Putative enoyl-CoA hydratase (SCO4930), Streptomyces coelicolor

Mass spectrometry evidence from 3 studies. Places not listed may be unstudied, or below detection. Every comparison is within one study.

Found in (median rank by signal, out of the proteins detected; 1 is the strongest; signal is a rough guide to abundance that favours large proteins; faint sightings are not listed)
- cultured cells — no. 370 of 1900 (2 studies, 340 to 390)

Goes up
- Streptomyces coelicolor colonies grown on SFM agar | strain 2H1I vs wild type | 1.6-fold (n=3)
- Streptomyces coelicolor colonies grown on SFM agar | strain 9H1A vs wild type | 1.8-fold (n=3)